Protein abundance in Rhodotorula toruloides grown on glucose in nitrogen-limited batch bioreactors [1-405 of 2841]

Rhodotorula toruloides is an oleaginous basidiomycete yeast that can store a large share of its dry weight as lipid, mostly triacylglycerol, when nitrogen runs short while sugar is still plentiful. Strain CBS 14 was grown in batch bioreactors on a chemically defined medium with glucose as the only carbon source and a high carbon-to-nitrogen ratio. Cells were sampled in early exponential growth, in late exponential growth and in the lipid-production phase, and the samples were combined here.

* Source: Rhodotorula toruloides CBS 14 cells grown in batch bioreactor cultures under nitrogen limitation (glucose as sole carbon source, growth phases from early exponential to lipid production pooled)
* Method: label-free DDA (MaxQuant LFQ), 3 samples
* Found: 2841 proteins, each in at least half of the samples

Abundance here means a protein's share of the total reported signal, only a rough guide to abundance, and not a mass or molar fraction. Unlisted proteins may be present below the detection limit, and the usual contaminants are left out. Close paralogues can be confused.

gene,accession,name,abundance (%)
RHTO_05097,M7WWE2,Elongation factor 1-alpha,2.7
RHTO_04363,M7XHF8,Malate dehydrogenase,1.7
RHTO_03206,M7WXX4,ATP synthase subunit beta,1.6
RHTO_07691,M7WXM9,5-methyltetrahydropteroyltriglutamate--homocysteine S-methyltransferase,1.6
RHTO_03746,M7WI96,Glyceraldehyde-3-phosphate dehydrogenase,1.5
RHTO_05106,M7X3L7,ADP/ATP translocase,1.3
RHTO_05648,M7XF42,ATP synthase subunit alpha,1.1
RHTO_03573,M7WIJ4,Elongation factor 2,1.1
RHTO_03560,M7X9F4,Actin,1.1
RHTO_04650,M7X2B5,Glutamate dehydrogenase,0.92
RHTO_00539,M7X6X3,"Aconitate hydratase, mitochondrial",0.9
RHTO_06955,M7X0R7,Transaldolase,0.89
RHTO_06406,M7XE29,Citrate synthase,0.88
RHTO_03915,M7WHC9,ATP citrate synthase,0.87
RHTO_07648,M7WZ10,Voltage-dependent ion-selective channel,0.87
RHTO_00323,M7X749,phosphopyruvate hydratase,0.86
RHTO_07842,M7WQZ1,Heat shock 70kDa protein 1/8,0.85
RHTO_02788,M7X3Z4,"6-phosphogluconate dehydrogenase, decarboxylating",0.83
RHTO_01610,M7WUI5,Pyruvate kinase,0.78
RHTO_02139,M7XM89,Fatty acid synthase subunit alpha,0.75
RHTO_02569,M7WRD8,non-chaperonin molecular chaperone ATPase,0.73
RHTO_02004,M7XLR4,Acetyl-CoA carboxylase,0.71
RHTO_00474,M7X6Q6,Mitochondrial phosphate carrier protein,0.71
RHTO_02697,M7X3Q5,Elongation factor 3,0.65
RHTO_01538,M7XMR9,Protein of heat shock protein Hsp70 family,0.64
RHTO_01866,M7WU42,Plasma membrane ATPase,0.62
RHTO_05796,M7X4F3,"Iron-sulfur cluster biogenesis chaperone, mitochondrial",0.6
RHTO_01981,M7X2U9,Histone H4,0.59
RHTO_04131,M7X852,glycine hydroxymethyltransferase,0.58
RHTO_03248,M7XNL9,Transketolase,0.54
RHTO_02628,M7WS17,Pyruvate carboxylase,0.54
RHTO_07734,M7XG88,Histone H2A,0.5
RHTO_01695,M7WUU3,Adenosylhomocysteinase,0.49
RHTO_05740,M7WDZ0,Protein of short-chain dehydrogenase/reductase SDR family,0.49
RHTO_00843,M7XFE7,Histone H2B,0.45
RHTO_07080,M7WZ44,S-adenosylmethionine synthase,0.45
RHTO_00789,M7WXB6,Molecular chaperone HtpG,0.45
RHTO_03292,M7XZ23,Nucleoside diphosphate kinase,0.44
RHTO_06973,M7XJ40,Protein of chaperonin Cpn60 family,0.44
RHTO_00033,M7X689,Phosphoglycerate kinase,0.43
RHTO_07868,M7WR16,60S ribosomal protein l2,0.43
RHTO_07772,M7WQS8,G-protein complex beta subunit,0.41
RHTO_00177,M7XPE3,Inorganic pyrophosphatase,0.4
RHTO_04566,M7XVW7,ketol-acid reductoisomerase (NADP(+)),0.4
RHTO_00545,M7WZP5,"Cytochrome b-c1 complex subunit 2, mitochondrial",0.39
RHTO_00296,M7XZV4,Aminopeptidase,0.36
RHTO_01907,M7WTM4,ATP-dependent RNA helicase eIF4A,0.36
RHTO_03921,M7WHD4,Elongation factor 1-gamma,0.36
RHTO_03043,M7X5F4,Fructose-bisphosphate aldolase,0.35
RHTO_02175,M7XAZ8,60S acidic ribosomal protein p2,0.35
RHTO_04185,M7WP66,Histone H3,0.35
RHTO_07620,M7XSU0,"GDP-mannose 4,6 dehydratase",0.33
RHTO_00540,M7WZN9,"GDP-mannose 4,6 dehydratase",0.32
RPS1,M7X0F2,Small ribosomal subunit protein eS1,0.32
RHTO_01873,M7WLM0,60S ribosomal protein l5,0.32
RHTO_01139,M7XDN2,Protein of 14-3-3 protein family,0.31
RPS0,M7WU96,Small ribosomal subunit protein uS2,0.31
RHTO_04427,M7WMX7,"ATP synthase subunit 5, mitochondrial",0.31
RHTO_07843,M7XRX0,Elongation factor 1-beta,0.3
RHTO_03965,M7WPC7,60S ribosomal protein l7,0.3
RHTO_07954,M7WWX9,60S ribosomal protein l3,0.29
RHTO_02988,M7X4L7,"C-1-tetrahydrofolate synthase, cytoplasmic",0.28
RHTO_02646,M7XKL5,Protein of 14-3-4 protein family,0.28
RHTO_07683,M7WJP1,Small ribosomal subunit protein uS5,0.28
RHTO_02067,M7WT03,40S ribosomal protein S4,0.28
RHTO_05117,M7WWF7,thioredoxin-dependent peroxiredoxin,0.28
RHTO_03543,M7WIG9,Acetyltransferase component of pyruvate dehydrogenase complex,0.27
RHTO_04740,M7X2K5,40S ribosomal protein s18,0.27
RHTO_03745,M7WQ86,malate dehydrogenase,0.27
RHTO_03637,M7X8U4,40S ribosomal protein s9,0.26
RHTO_02232,M7XB33,60S acidic ribosomal protein P0,0.26
RHTO_00558,M7X7Q5,argininosuccinate lyase,0.26
RHTO_08150,M7WQK0,40S ribosomal protein S8,0.26
RHTO_00494,M7X6S3,ATP-dependent 6-phosphofructokinase,0.26
RHTO_07038,M7XJ98,"ATP synthase subunit d, mitochondrial",0.25
RHTO_04775,M7X2P0,Heat shock protein/chaperonin,0.25
RHTO_02032,M7WSW5,"Fatty acid synthase subunit beta, fungi type",0.25
RHTO_05147,M7WMY0,Argininosuccinate synthase,0.25
RHTO_01017,M7XPZ4,40S ribosomal protein s5,0.25
RHTO_02750,M7XM82,60S acidic ribosomal protein p1,0.25
RHTO_05549,M7WEG7,Pyrimidine-specific carbamoyl phosphate synthase-aspartate carbamoyl transferase,0.25
RHTO_05162,M7WN01,Elongation factor Tu,0.24
RHTO_03968,M7X8D2,60S ribosomal protein L8,0.24
RHTO_04540,M7XGU7,"Saccharopine dehydrogenase [NADP(+), L-glutamate-forming]",0.24
RHTO_00673,M7XEY4,Glutamine synthetase,0.24
RHTO_07756,M7WXT3,Large subunit ribosomal protein L17e,0.23
RHTO_03896,M7XI84,mitochondrial processing peptidase,0.23
RHTO_07025,M7X0X5,Trp repressor binding protein,0.23
RHTO_07708,M7XRJ6,Tubulin alpha chain,0.23
RHTO_04315,M7WN97,isocitrate dehydrogenase (NADP(+)),0.23
RHTO_01290,M7WW42,"Isocitrate dehydrogenase [NAD] subunit 2, mitochondrial",0.23
RHTO_01852,M7WTI0,Pyruvate dehydrogenase E1 component subunit alpha,0.23
RHTO_05301,M7XG68,Ribosomal protein,0.23
RHTO_06979,M7X1E3,homocitrate synthase,0.22
RHTO_04629,M7X2W2,Transitional endoplasmic reticulum ATPase,0.22
RHTO_01392,M7WV85,acetylglutamate kinase,0.22
RHTO_05390,M7XFU8,ATP synthase subunit 4,0.22
RHTO_01027,M7XQ01,Aspartate aminotransferase,0.22
RHTO_05964,M7XE86,60S ribosomal protein l9,0.22
RHTO_03737,M7XJ56,60S ribosomal protein L20,0.22
RHTO_05447,M7X5D5,40S ribosomal protein s16,0.22
RHTO_07893,M7WR40,Dihydrolipoyl dehydrogenase,0.21
RHTO_02373,M7XKU4,Large subunit ribosomal protein L14e,0.21
RHTO_00279,M7X688,D-3-phosphoglycerate dehydrogenase,0.21
RHTO_00384,M7X6H4,non-chaperonin molecular chaperone ATPase,0.21
RHTO_05130,M7XGB9,40S ribosomal protein s19,0.21
RHTO_04114,M7WH92,60S ribosomal protein l18,0.21
RHTO_06539,M7XDT3,40S ribosomal protein S12,0.2
RHTO_04816,M7WVL3,60S ribosomal protein l19,0.2
RHTO_07886,M7WYS8,60S ribosomal protein l23a,0.2
RHTO_01289,M7XE28,"Isocitrate dehydrogenase [NAD] subunit 1, mitochondrial",0.2
MET3,M7WG58,Sulfate adenylyltransferase,0.2
RHTO_06248,M7XK72,40S ribosomal protein s22,0.2
RHTO_00794,M7WXC3,proline--tRNA ligase,0.2
RHTO_03161,M7WXT8,60S ribosomal protein l22,0.2
RHTO_00488,M7X7I7,UbiE/COQ5 family methyltransferase,0.19
RHTO_04890,M7X3N3,40S ribosomal protein S7,0.19
RHTO_03922,M7XIA4,Elongation factor 1-gamma,0.19
RHTO_00632,M7XQ75,Large subunit ribosomal protein L27Ae,0.19
RHTO_07250,M7WZJ7,Pyruvate dehydrogenase E1 component subunit beta,0.19
RHTO_04058,M7WNZ9,Glucose-6-phosphate isomerase,0.19
RHTO_05011,M7X3D9,40S ribosomal protein S3,0.19
RHTO_04819,M7X3F9,Phosphoribosylaminoimidazolecarboxamide formyltransferase / IMP cyclohydrolase,0.18
RHTO_02759,M7XXN8,asparagine synthase (glutamine-hydrolyzing),0.18
RHTO_02290,M7XAY4,60S ribosomal protein l10,0.18
RHTO_04463,M7WGA7,Phosphoketolase,0.18
RHTO_00278,M7X710,Proliferation-associated protein 2G4,0.18
RHTO_04326,M7WNA8,40S ribosomal protein s13,0.17
RHTO_07988,M7WXP8,Polyadenylate-binding protein,0.17
RHTO_07853,M7WR01,Glucose-6-phosphate 1-dehydrogenase,0.17
RHTO_06614,M7WJJ9,Clathrin heavy chain,0.17
RHTO_00391,M7Y042,UDP-glucose 4-epimerase,0.16
RHTO_06190,M7X1K0,60S ribosomal protein L27,0.16
RHTO_05617,M7WM05,60S ribosomal protein l11,0.16
RHTO_03113,M7X5L6,60S ribosomal protein l16,0.16
RHTO_04703,M7XKW6,Ammonium-dependent carbamoyl phosphate synthetase,0.16
RHTO_00206,M7XZM3,Superoxide dismutase,0.16
RHTO_05119,M7XLZ6,60S ribosomal protein l13,0.15
RHTO_04325,M7WNW6,40S ribosomal protein S6,0.15
RHTO_00011,M7XZ45,Phosphogluconate dehydrogenase (Decarboxylating),0.15
RHTO_06625,M7X3E8,Ribonucleoprotein,0.15
RHTO_06477,M7X3V9,leucine--tRNA ligase,0.15
RHTO_04593,M7X2T0,Large subunit ribosomal protein L31e,0.15
RHTO_02614,M7WRJ3,Hyaluronan/mRNA-binding protein,0.15
RHTO_03109,M7X4X3,2-isopropylmalate synthase,0.15
RHTO_06925,M7X0P4,glycine dehydrogenase (aminomethyl-transferring),0.15
RHTO_05627,M7WE51,Peripilin-like protein,0.15
RHTO_07771,M7WXU4,60S ribosomal protein l12,0.14
RHTO_02448,M7WK21,Small COPII coat GTPase SAR1,0.14
RHTO_05517,M7X5J4,60S ribosomal protein l6,0.14
RHTO_06249,M7X2E5,40S ribosomal protein s17,0.14
RHTO_05917,M7WKZ9,60S ribosomal protein l2,0.14
RHTO_04839,M7X3I2,Ribosomal protein L15,0.14
RHTO_02909,M7X4D0,Voltage-gated potassium channel beta-2 subunit,0.14
RHTO_03963,M7X8C7,Xylose reductase,0.14
RHTO_02446,M7WSH7,ATP-dependent RNA helicase SUB2,0.14
RHTO_06048,M7XJG9,ATP synthase subunit gamma,0.14
RHTO_07196,M7WSB2,3-isopropylmalate dehydrogenase,0.14
RHTO_06930,M7X0P7,"Mitochondrial peroxiredoxin 6, 1-Cys peroxiredoxin",0.14
RHTO_06551,M7WKC4,UTP--glucose-1-phosphate uridylyltransferase,0.13
RHTO_02048,M7WL18,acetyl-CoA C-acetyltransferase,0.13
RHTO_01854,M7XMJ4,Cytochrome c oxidase subunit IV,0.13
RHTO_01050,M7WW40,Phosphoribosylamine--glycine ligase / phosphoribosylformylglycinamidine cyclo-ligase,0.13
RHTO_02389,M7XKV7,Phosphoribosylformylglycinamidine synthase,0.13
RHTO_03404,M7WRH8,Protein disulfide-isomerase,0.13
RHTO_07860,M7XGI7,"2-oxoglutarate dehydrogenase, mitochondrial",0.13
ADK1,M7XN95,Adenylate kinase,0.13
RHTO_02009,M7XLS1,60S ribosomal protein l30,0.13
RHTO_04405,M7X6U6,"Isoleucine--tRNA ligase, cytoplasmic",0.13
RHTO_00769,M7WX98,"HAD-superfamily hydrolase, subfamily IIB",0.13
RHTO_07911,M7WYV8,40S ribosomal protein s20,0.13
RHTO_02458,M7WK27,Carbohydrate-Binding Module Family 48 protein,0.12
RHTO_03665,M7WPZ9,60S ribosomal protein l21,0.12
RHTO_00354,M7X6E8,40S ribosomal protein s10,0.12
RHTO_05264,M7WM30,"Succinate--CoA ligase [ADP-forming] subunit beta, mitochondrial",0.12
RHTO_05437,M7WMI2,ABC bile acid transporter,0.12
RHTO_00185,M7WYS7,Globin domain containing protein,0.12
RHTO_07773,M7XRQ3,"phosphoglycerate mutase (2,3-diphosphoglycerate-dependent)",0.12
RHTO_01534,M7XCH4,PH domain containing protein,0.12
RHTO_03967,M7XIE1,60S ribosomal protein L36,0.12
RHTO_06639,M7WJX3,Nucleosome assembly protein 1-like 1,0.12
RHTO_02403,M7WJY9,40S ribosomal protein S25,0.12
RHTO_04216,M7WNR0,40S ribosomal protein s14,0.12
RHTO_04193,M7XHN3,Phosphomannomutase,0.12
RHTO_05746,M7XEU6,fumarate hydratase,0.12
RHTO_07334,M7X0G6,Translationally-controlled tumor protein homolog,0.12
RHTO_07364,M7X0J9,Ribosome assembly protein 1,0.11
RHTO_03666,M7WI20,"Cytochrome c oxidase subunit 6, mitochondrial",0.11
RHTO_06703,M7X347,"Mitochondrial carrier protein, GTP/GDP transporter",0.11
RHTO_07236,M7WSF3,Phenazine biosynthesis PhzC/PhzF family protein,0.11
RHTO_01933,M7WLT0,Large ribosomal subunit protein eL39,0.11
RHTO_01920,M7XCF7,"Sulfide:quinone oxidoreductase, mitochondrial",0.11
RHTO_04152,M7WGQ1,quinol--cytochrome-c reductase,0.11
RHTO_07779,M7XGC1,ADP-ribosylation factor,0.11
RHTO_04874,M7XLD8,Ran-specific GTPase-activating protein,0.11
RHTO_01122,M7XNZ4,"ATP-binding cassette, sub-family F, member 2",0.11
RHTO_01057,M7XQ28,Pentafunctional AROM polypeptide,0.11
ALA1,M7X1R6,Alanine--tRNA ligase,0.11
RHTO_00208,M7X6U8,Short-chain dehydrogenase/reductase SDR family protein,0.11
RHTO_04048,M7WNY9,60S ribosomal protein l24,0.11
RHTO_00568,M7X7R8,RNA helicase,0.11
RHTO_06717,M7XTU8,Homoisocitrate dehydrogenase,0.1
RHTO_05912,M7WKZ4,Inosine-5'-monophosphate dehydrogenase,0.1
RHTO_03579,M7XJK5,"Saccharopine dehydrogenase [NAD(+), L-lysine-forming]",0.1
RHTO_05854,M7WDV4,Protein of heat shock protein 70 family,0.1
RHTO_08045,M7WQ90,Branched-chain-amino-acid aminotransferase,0.1
RHTO_02577,M7XA66,60S ribosomal protein l23,0.1
RHTO_04662,M7XW60,Tubulin beta chain,0.1
RHTO_02115,M7XBX1,Small subunit ribosomal protein S27Ae,0.099
RHTO_07939,M7WWW0,6-phosphogluconolactonase,0.098
RHTO_07248,M7XHY3,"High mobility group, HMG1/HMG2 domain containing protein",0.098
RHTO_07359,M7X0J3,GTP-binding nuclear protein,0.098
RHTO_02257,M7WSH3,Adenylosuccinate synthetase,0.098
RHTO_07503,M7WYK3,Polyketide cyclase/dehydrase family protein,0.097
RHTO_06035,M7X137,Lysine--tRNA ligase,0.097
RHTO_06867,M7XUA4,RNA-binding protein,0.097
RHTO_05896,M7X4A9,CCT-beta,0.097
RHTO_00155,M7WYP6,Peptidyl-prolyl cis-trans isomerase,0.096
RHTO_02463,M7WK31,mannose-1-phosphate guanylyltransferase,0.096
RHTO_03298,M7XNS5,Acetolactate synthase,0.095
RHTO_05714,M7X560,"Succinate dehydrogenase [ubiquinone] flavoprotein subunit, mitochondrial",0.095
RHTO_02455,M7XAS2,60S ribosomal protein l26,0.094
RHTO_06642,M7XDC5,FK506-binding protein,0.094
RHTO_00749,M7WX81,UDP-glucose 6-dehydrogenase,0.093
RHTO_00111,M7XZD3,Adenylosuccinate lyase,0.093
RHTO_01597,M7WM03,"NADH-ubiquinone oxidoreductase 78 kDa subunit, mitochondrial",0.092
RHTO_07804,M7XGE1,F-type H+-transporting ATPase subunit f,0.092
RHTO_05103,M7XXD2,60S ribosomal protein l32,0.091
RHTO_07914,M7XS41,Uncharacterized protein,0.091
RHTO_03444,M7WRL6,Gluconate 5-dehydrogenase,0.091
RHTO_03373,M7X9Q1,Eukaryotic translation initiation factor 5A,0.09
RHTO_07820,M7WYL9,"phosphoglucomutase (alpha-D-glucose-1,6-bisphosphate-dependent)",0.09
RHTO_02113,M7WL95,assimilatory sulfite reductase (NADPH),0.09
RHTO_02305,M7XBA0,Hydroxymethylglutaryl-CoA synthase,0.09
RHTO_00025,M7WY92,Glutamate synthase [NADH],0.087
RHTO_02671,M7X4A4,arginine--tRNA ligase,0.087
RHTO_05087,M7WWD3,Ubiquitin-activating enzyme E1 1,0.087
RHTO_04720,M7X2I6,"Protein phosphatase 2 (Formerly 2A), regulatory subunit A",0.087
RHTO_06455,M7WD54,cytochrome-b5 reductase,0.087
RHTO_01367,M7WV44,37S ribosomal protein s24,0.086
RHTO_06870,M7X0J8,Phosphotransferase,0.086
RHTO_01329,M7WME7,Triosephosphate isomerase,0.085
RHTO_01053,M7XEQ5,"Alpha-1,4 glucan phosphorylase",0.085
RHTO_00476,M7Y0E0,"3-ketoacyl-CoA thiolase, mitochondrial",0.084
RHTO_00168,M7X6R9,Obg-like ATPase 1,0.084
RHTO_06468,M7WKI7,Inositol-3-phosphate synthase,0.083
RHTO_06773,M7XIK9,UDP-galactopyranose mutase,0.083
RHTO_03126,M7XYM0,glycine--tRNA ligase,0.082
RHTO_02331,M7WKL1,Leucyl aminopeptidase,0.082
RHTO_05630,M7WLH0,Regulatory protein suaprga1,0.082
RHTO_00280,M7WYZ8,Imidazole glycerol phosphate synthase hisHF,0.082
RHTO_00314,M7X6B7,E3 ubiquitin ligase complex SCF subunit,0.081
RHTO_02176,M7XB76,40S ribosomal protein s15,0.081
TIF32,M7WEJ0,Eukaryotic translation initiation factor 3 subunit A,0.08
RHTO_00590,M7WZU3,THO complex subunit 4,0.08
RHTO_00847,M7XQR9,Large ribosomal subunit protein mL45,0.08
RHTO_01776,M7WTW2,rRNA 2'-O-methyltransferase fibrillarin,0.08
RHTO_06286,M7WUM6,Putative peroxiredoxin,0.079
RHTO_03928,M7X896,threonine synthase,0.078
RHTO_00757,M7XQJ1,tRNA binding protein,0.078
RHTO_00518,M7X7L3,Histidinol dehydrogenase,0.078
RHTO_07106,M7WS38,Acetyl-CoA hydrolase,0.078
RHTO_05920,M7XEG0,Adenosine kinase,0.077
RHTO_02531,M7XK83,"Valine--tRNA ligase, mitochondrial",0.077
RHTO_06976,M7WTL0,Branched-chain amino acid aminotransferase,0.077
RHTO_06329,M7X2K8,Single-strand binding protein,0.077
RHTO_00462,M7XQ32,Calnexin,0.077
RHTO_02273,M7WSY9,Glycerol-3-phosphate dehydrogenase [NAD(+)],0.076
RHTO_00748,M7XF55,"ATP-binding cassette, subfamily B (MDR/TAP), member 1",0.076
RHTO_01051,M7WP44,"Aspartate--tRNA ligase, cytoplasmic",0.076
RHTO_01205,M7WVW2,"Succinate--CoA ligase [ADP-forming] subunit alpha, mitochondrial",0.076
RHTO_07686,M7WXM4,linoleate 8R-lipoxygenase,0.075
RHTO_08080,M7WQD3,Prohibitin,0.075
RHTO_07040,M7X0Z1,3-isopropylmalate dehydratase,0.075
RHTO_00098,M7X6G2,Pyruvate decarboxylase,0.074
RHTO_00286,M7XZU4,F-type H+-transporting ATPase subunit g,0.074
RHTO_02880,M7WX06,Vacuolar protein sorting-associated protein 1,0.074
RHTO_01869,M7XMK6,"Cytochrome b-c1 complex subunit Rieske, mitochondrial",0.074
RHTO_05090,M7X473,Eukaryotic translation initiation factor 3 subunit CLU1/TIF31,0.074
RHTO_03046,M7XYF6,"Fructose-1,6-bisphosphatase",0.073
RHTO_05838,M7WKL7,Aldehyde dehydrogenase (NAD),0.073
RHTO_03757,M7XJ78,Phospho-2-dehydro-3-deoxyheptonate aldolase,0.073
RHTO_02328,M7WSE0,glutamine--fructose-6-phosphate transaminase (isomerizing),0.073
PRT1,M7WR46,Eukaryotic translation initiation factor 3 subunit B,0.072
RHTO_00066,M7XZ93,GMP synthase [glutamine-hydrolyzing],0.072
RHTO_06792,M7XU45,60S ribosomal protein l35,0.072
RHTO_03630,M7WHY4,Transformer-SR ribonucleoprotein,0.071
RHTO_07462,M7WZ54,RNA helicase,0.071
RHTO_07813,M7XRU1,Saccharopepsin,0.07
RHTO_06321,M7WUQ8,Carbamoyl phosphate synthase arginine-specific small chain,0.07
RHTO_00152,M7XPA1,"Threonine--tRNA ligase, cytoplasmic",0.07
RHTO_00582,M7XQG8,Histone chaperone domain CHZ domain protein,0.069
RHTO_01583,M7XMW0,DnaJ family protein,0.069
RHTO_03807,M7X8K9,Acetyltransferase GNAT family,0.069
RHTO_05042,M7WW95,2-methylcitrate dehydratase,0.069
RHTO_00388,M7X7A4,NADH:ubiquinone reductase (non-electrogenic),0.068
RHTO_02974,M7X4K6,V-type proton ATPase catalytic subunit A,0.068
RHTO_04577,M7XKJ8,"Cytochrome c oxidase, subunit Vb",0.067
RHTO_06072,M7XUZ4,Phosphotransferase,0.067
RHTO_04079,M7WH68,"Splicing factor, arginine/serine-rich 4",0.067
RHTO_06818,M7XIR7,Nucleolar protein 56,0.066
RHTO_02483,M7WK47,40S ribosomal protein S27,0.066
RHTO_00167,M7XPD6,NADH dehydrogenase (Ubiquinone) Fe-S protein 2,0.065
RHTO_03800,M7WHP5,Peptidase S9 prolyl oligopeptidase active site domain protein,0.065
RHTO_07719,M7XG73,Translation inhibitor endoribonuclease,0.065
RHTO_02888,M7X4Y4,Uncharacterized protein,0.065
RHTO_01046,M7WP41,Rab GDP dissociation inhibitor,0.065
RHTO_06972,M7XUJ6,Chaperonin GroES,0.065
RHTO_01494,M7WMU5,Alpha-aminoadipate reductase,0.064
RHTO_01801,M7WTY3,Uncharacterized protein,0.064
RHTO_01599,M7XCN1,26S proteasome regulatory subunit RPN2,0.064
RHTO_03621,M7XIT2,glutamate--tRNA ligase,0.063
RHTO_06113,M7XJQ5,Cysteine synthase 1,0.063
RHTO_06449,M7WK23,Siderophore biosynthesis protein,0.063
RHTO_06694,M7X369,dihydroxy-acid dehydratase,0.062
RHTO_04959,M7XLM2,RNA binding protein,0.062
RHTO_01709,M7XCY6,Aminomethyltransferase,0.061
RHTO_04592,M7XKK7,60S ribosomal protein l33,0.061
RHTO_00667,M7XQA8,Coatomer subunit alpha,0.061
RHTO_02143,M7XLB3,Actin cortical patch component,0.061
RHTO_08013,M7WXS9,Glycerol-3-phosphate dehydrogenase [NAD(+)],0.061
RHTO_04517,M7WNC0,GNAT family acetyltransferase,0.061
RHTO_06886,M7WTD9,serine--tRNA ligase,0.06
NIP1,M7WNK5,Eukaryotic translation initiation factor 3 subunit C,0.06
RHTO_03654,M7WQF0,F-type H+-transporting ATPase subunit h,0.06
RHTO_01660,M7WUP1,"(2E,6E)-farnesyl diphosphate synthase",0.059
RHTO_02272,M7WS43,3-deoxy-7-phosphoheptulonate synthase,0.059
RHTO_06273,M7XK91,phenylalanine--tRNA ligase,0.059
RHTO_04281,M7WGE7,Translation initiation factor eIF-4B,0.058
RHTO_02799,M7WWS9,NADH dehydrogenase (Ubiquinone) 1 alpha subcomplex 9,0.058
RHTO_06682,M7WCJ7,ATP-dependent RNA helicase,0.058
RHTO_00469,M7X6Q2,60S ribosomal protein l34,0.058
RHTO_06811,M7WT77,Aspartate-semialdehyde dehydrogenase,0.058
RHTO_02050,M7XBP3,"DNA/RNA helicase, DEAD/DEAH box type",0.058
RHTO_00481,M7Y0E4,Glutathione S-transferase domain containing protein,0.057
RHTO_00615,M7WZX2,T-complex protein 1 subunit epsilon,0.057
RHTO_02312,M7WKF8,dihydrolipoyllysine-residue succinyltransferase,0.057
TIF6,M7WYX6,Eukaryotic translation initiation factor 6,0.057
RHTO_04178,M7XHL4,Nucleolar protein 58,0.056
RHTO_06137,M7XV63,SCP160 protein,0.056
RHTO_01016,M7WP17,40S ribosomal protein s28,0.056
RHTO_06875,M7X0K2,Glycogen synthase kinase 3 beta,0.056
RHTO_00392,M7XPV9,MICOS complex subunit MIC60,0.056
RHTO_06769,M7X0T7,assimilatory sulfite reductase (NADPH),0.055
RHTO_03294,M7X639,Complex III subunit 7,0.055
RHTO_07003,M7XJ70,acetylornithine transaminase,0.055
RHTO_06693,M7XD79,Thioredoxin reductase,0.055
RHTO_02430,M7XAQ2,60S ribosomal protein l7 l12,0.055
RHTO_00824,M7WXF0,Serine/threonine-protein phosphatase,0.055
RHTO_04994,M7XLP5,"1,4-alpha-glucan-branching enzyme",0.054
RHTO_06921,M7WTG7,Glutamate carboxypeptidase,0.054
RHTO_07665,M7XSX2,Glycerol-3-phosphate dehydrogenase,0.054
RHTO_05368,M7WLQ9,40S ribosomal protein S26,0.054
RHTO_03989,M7WPZ7,Prohibitin,0.054
RHTO_07573,M7WYU2,4-aminobutyrate aminotransferase / (S)-3-amino-2-methylpropionate transaminase,0.054
RHTO_05064,M7XLU8,Tubulin beta chain,0.054
RHTO_02797,M7X4M7,Pre-mRNA-processing factor 8,0.054
RHTO_03772,M7X8H7,Purine nucleoside permease,0.053
RHTO_05194,M7WFS5,Importin beta-4 subunit,0.053
RHTO_00640,M7WW93,Dipeptidyl peptidase 3,0.053
RHTO_06780,M7X097,Elongation factor 3,0.053
RHTO_03988,M7X8E9,Acetolactate synthase small subunit,0.053
RHTO_00178,M7X6S6,"ATP synthase F(0) complex subunit e, mitochondrial",0.052
RHTO_04741,M7WVD8,RNA helicase,0.052
RHTO_01547,M7WLV3,Fimbrin,0.052
RHTO_02297,M7XB28,Phosphoribosylaminoimidazole carboxylase,0.052
RHTO_04786,M7WVI3,CCT-theta,0.052
RHTO_01133,M7XP03,Uncharacterized protein,0.052
RHTO_04030,M7XHZ2,Calmodulin,0.051
RHTO_04073,M7WP10,GDP-L-fucose synthase,0.051
RHTO_07088,M7XHI7,Eukaryotic translation initiation factor 3 subunit D,0.051
RHTO_08027,M7XFR0,Acetyl-coenzyme A synthetase,0.051
RHTO_01686,M7WU74,5-methyltetrahydropteroyltriglutamate-homocysteine S-methyltransferase,0.051
RHTO_02712,M7X3R8,NAD dependent oxidoreductase,0.051
RHTO_06807,M7XU58,Zuotin,0.051
RHTO_05245,M7WF78,Sec14-like protein,0.051
RHTO_01947,M7WKR4,CTP synthase,0.05
RHTO_03987,M7XIF8,Glycine-rich RNA binding protein,0.05
RHTO_06643,M7X3B2,Pyridoxal phosphate phosphatase PHOSPHO2,0.05
RHTO_05784,M7WKX0,Chorismate synthase,0.05
RHTO_00856,M7WPW0,Sterol 24-C-methyltransferase,0.05
RHTO_01637,M7WM43,RNA helicase,0.05
RHTO_00369,M7X6G0,Coronin,0.05
RHTO_04104,M7WH84,Diamine N-acetyltransferase,0.049
RHTO_03104,M7X4W9,Glutathione reductase,0.049
RHTO_05281,M7XG46,Uncharacterized protein,0.049
RHTO_07750,M7WYE8,ATP phosphoribosyltransferase,0.048
RHTO_05609,M7WEL7,"Mitochondrial carrier protein, tricarboxylate carrier",0.048
RHTO_04258,M7X730,Vacuolar proton pump subunit B,0.047
RHTO_06058,M7XJI1,PWWP domain contaning protein,0.047
RHTO_01303,M7XPE6,PCI domain containing protein,0.047
RHTO_00522,M7XQA1,Choline dehydrogenase,0.047
RHTO_00550,M7WZQ1,Histone-binding protein RBBP4,0.047
RHTO_04575,M7WUY3,asparagine--tRNA ligase,0.047
RHTO_03162,M7XYP9,H/ACA ribonucleoprotein complex subunit CBF5,0.047
RHTO_00906,M7WNN8,"NADH dehydrogenase [ubiquinone] flavoprotein 1, mitochondrial",0.047
RHTO_02643,M7WS33,Tyrosine--tRNA ligase,0.047
RHTO_00340,M7WZ50,GCN5-related N-acetyltransferase,0.046
RHTO_07587,M7WZL1,mannose-1-phosphate guanylyltransferase,0.046
RHTO_02882,M7XMM8,Nuclear transport factor 2,0.046
RHTO_05101,M7X3L3,KH domain RNA-binding protein,0.046
RHTO_01754,M7XMA7,Pyruvate dehydrogenase X component,0.046
RHTO_03020,M7WXF3,RNA helicase,0.046
RHTO_05768,M7WLD5,Isocitrate lyase,0.046
RHTO_05934,M7WDP6,S-methyl-5'-thioadenosine phosphorylase,0.046

Besides translation factors, glycolytic enzymes and mitochondrial ATP synthase, the lipogenic machinery ranks high: ATP citrate lyase (listed as ATP citrate synthase), acetyl-CoA carboxylase and fatty acid synthase alpha are all among the most abundant proteins. This fits a yeast that channels citrate into fatty acid synthesis under nitrogen limitation. Because the growth phases are pooled, proteins that rise or fall sharply between growth and lipid accumulation are averaged together.